**NP-40-soluble proteome of left ventricles from Rbm20 knockout and wild-type mice**

RBM20 is a heart-enriched RNA-binding protein that regulates alternative splicing of cardiac transcripts such as titin, and its loss in mice serves as a loss-of-function model of dilated cardiomyopathy. Left ventricles from 14–17-week-old Rbm20 knockout and wild-type mice were lysed in the mild detergent NP-40, so only the detergent-soluble proteins were extracted. Proteins were quantified by isobaric TMT labelling.

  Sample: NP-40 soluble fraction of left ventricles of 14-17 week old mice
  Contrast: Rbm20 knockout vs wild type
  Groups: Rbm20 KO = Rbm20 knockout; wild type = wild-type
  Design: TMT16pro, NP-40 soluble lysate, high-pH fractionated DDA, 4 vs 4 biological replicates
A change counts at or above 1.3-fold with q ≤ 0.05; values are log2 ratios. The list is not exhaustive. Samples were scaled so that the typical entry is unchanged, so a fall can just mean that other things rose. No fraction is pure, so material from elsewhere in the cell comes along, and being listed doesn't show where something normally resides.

Of 5542 proteins compared, 42 were higher and 37 lower in “Rbm20 KO” than in “wild type”.

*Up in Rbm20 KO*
Map1lc3a (Microtubule-associated protein 1 light chain 3 alpha): +1.4, 4/4 agree; Cnksr1 (Connector enhancer of kinase suppressor of Ras 1): +1.3, 4/4 agree; Myh7 (Myosin-7): +1.3, 4/4 agree; Ankrd1 (Ankyrin repeat domain-containing protein 1): +1.2, 4/4 agree; Myot (Myotilin): +1.2, 4/4 agree; Fhl1 (Four and a half LIM domains protein 1): +1.1, 4/4 agree; Mybpc2 (Myosin-binding protein C, fast-type): +0.9, 4/4 agree; Slmap (Sarcolemmal membrane-associated protein): +0.9, 4/4 agree; Ddc (Aromatic-L-amino-acid decarboxylase): +0.8, 4/4 agree; Gnao1 (Guanine nucleotide-binding protein G(o) subunit alpha): +0.8, 4/4 agree; Pus7 (Pseudouridylate synthase 7 homolog): +0.7, 4/4 agree; Plxdc1 (Plexin domain-containing protein 1): +0.7, 4/4 agree; Hdhd5 (Haloacid dehalogenase-like hydrolase domain-containing 5): +0.7, 4/4 agree; Xirp2 (Xin actin-binding repeat-containing protein 2): +0.7, 4/4 agree; Camk2b (Calcium/calmodulin-dependent protein kinase type II subunit beta): +0.7, 4/4 agree; Efnb3 (Ephrin-B3): +0.6, 4/4 agree.
Aox1 (Aldehyde oxidase 1): +0.6, 4/4 agree; Nudt18 (8-oxo-dGDP phosphatase NUDT18): +0.6, 4/4 agree; Arhgap10 (Rho GTPase-activating protein 10): +0.6, 4/4 agree; Ttn (Titin): +0.6, 4/4 agree; Arl3 (ADP-ribosylation factor-like protein 3): +0.6, 4/4 agree; Mapt (Microtubule-associated protein tau): +0.6, 4/4 agree; Prepl (Prolyl endopeptidase-like): +0.6, 4/4 agree; Srpk3 (SRSF protein kinase 3): +0.5, 4/4 agree; Tor1aip2 (Torsin-1A-interacting protein 2): +0.5, 4/4 agree; Map1lc3b (Microtubule-associated protein 1 light chain 3 beta): +0.5, 4/4 agree; Pde8a (High affinity cAMP-specific and IBMX-insensitive 3',5'-cyclic phosphodiesterase 8A): +0.5, 4/4 agree; Prkg1 (cGMP-dependent protein kinase 1): +0.5, 4/4 agree; Klhl40 (Kelch-like protein 40): +0.5, 4/4 agree; Sorbs2 (Sorbin and SH3 domain-containing protein 2): +0.5, 4/4 agree; Prps1 (Ribose-phosphate pyrophosphokinase 1): +0.5, 4/4 agree; Pla2g4e (Cytosolic phospholipase A2 epsilon): +0.5, 4/4 agree.
Iars1 (Isoleucine--tRNA ligase, cytoplasmic): +0.5, 4/4 agree; Prpsap1 (Phosphoribosyl pyrophosphate synthase-associated protein 1): +0.4, 4/4 agree; Hspa1l (Heat shock 70 kDa protein 1-like): +0.4, 4/4 agree; Prkn (E3 ubiquitin-protein ligase parkin): +0.4, 4/4 agree; Asph (Aspartyl/asparaginyl beta-hydroxylase): +0.4, 4/4 agree; Enah (Protein enabled homolog): +0.4, 4/4 agree; Klhl41 (Kelch-like protein 41): +0.4, 4/4 agree; Pacsin2 (Protein kinase C and casein kinase substrate in neurons protein 2): +0.4, 4/4 agree; Smyd2 (N-lysine methyltransferase SMYD2): +0.4, 4/4 agree; CEFIP (Cardiac-enriched FHL2-interacting protein): +0.4, 4/4 agree.

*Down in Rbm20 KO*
Fhl2 (Four and a half LIM domains protein 2): -2.7, 4/4 agree; Mttp (Microsomal triglyceride transfer protein large subunit): -1.1, 4/4 agree; Aldob (Fructose-bisphosphate aldolase B): -1.1, 4/4 agree; Rbm20 (RNA-binding protein 20): -0.9, 4/4 agree; Tmem35a (Novel acetylcholine receptor chaperone): -0.9, 4/4 agree; Actn2 (Alpha-actinin-2): -0.9, 4/4 agree; Klhdc3 (Kelch domain-containing protein 3): -0.8, 4/4 agree; Lmo7 (LIM domain only 7): -0.8, 4/4 agree; Bdh1 (D-beta-hydroxybutyrate dehydrogenase, mitochondrial): -0.7, 4/4 agree; Nt5dc2 (5'-nucleotidase domain-containing 2): -0.7, 4/4 agree; Scn5a (Sodium channel protein type 5 subunit alpha): -0.6, 4/4 agree; Phkg1 (Phosphorylase b kinase gamma catalytic chain, skeletal muscle/heart isoform): -0.6, 4/4 agree.
Fah (Fumarylacetoacetase): -0.6, 4/4 agree; Pdlim5 (PDZ and LIM domain protein 5): -0.6, 4/4 agree; Mycbp2 (E3 ubiquitin-protein ligase MYCBP2): -0.6, 4/4 agree; Prodh (Proline dehydrogenase 1, mitochondrial): -0.6, 4/4 agree; Hsd17b4 (Peroxisomal multifunctional enzyme type 2): -0.5, 4/4 agree; Sbk2 (Serine/threonine-protein kinase SBK2): -0.5, 4/4 agree; Opa1 (Dynamin-like GTPase OPA1, mitochondrial): -0.5, 4/4 agree; Ehhadh (Peroxisomal bifunctional enzyme): -0.5, 4/4 agree; Alox5 (Polyunsaturated fatty acid 5-lipoxygenase): -0.5, 4/4 agree; Coa7 (Cytochrome c oxidase assembly factor 7): -0.5, 4/4 agree; Nudt7 (Peroxisomal coenzyme A diphosphatase NUDT7): -0.5, 4/4 agree; Cox5a (Cytochrome c oxidase subunit 5A, mitochondrial): -0.5, 4/4 agree.
Cyb5b (Cytochrome b5 type B): -0.5, 4/4 agree; Pisd (Phosphatidylserine decarboxylase proenzyme, mitochondrial): -0.5, 4/4 agree; Osbpl6 (Oxysterol-binding protein-related protein 6): -0.5, 4/4 agree; Acad11 (Acyl-CoA dehydrogenase family member 11): -0.5, 4/4 agree; Myom2 (Myomesin 2): -0.5, 4/4 agree; Gpd2 (Glycerol-3-phosphate dehydrogenase, mitochondrial): -0.4, 4/4 agree; Hsd17b10 (3-hydroxyacyl-CoA dehydrogenase type-2): -0.4, 4/4 agree; Fn1 (Fibronectin): -0.4, 4/4 agree; Fbn1 (Fibrillin-1): -0.4, 4/4 agree; Ntn1 (Netrin-1): -0.4, 4/4 agree; Atp5f1e (ATP synthase F(1) complex subunit epsilon, mitochondrial): -0.4, 4/4 agree; Ppm1k (Protein phosphatase Mn(2+)-dependent 1K): -0.4, 4/4 agree.
Cdk6 (Cyclin-dependent kinase 6): -0.4, 4/4 agree.

Markers of cardiac stress and sarcomere remodelling rise in the knockout, including Myh7, Ankrd1, Fhl1, Myot and Xirp2, while Fhl2 falls most strongly, about 6.5-fold. Several mitochondrial and peroxisomal enzymes, such as Bdh1, Cox5a, Opa1, Ehhadh and Hsd17b4, decrease modestly. Only the NP-40-soluble fraction was measured, so a shift may reflect a change in solubility and not only in total amount; this applies particularly to titin, whose isoforms are switched when Rbm20 is lost.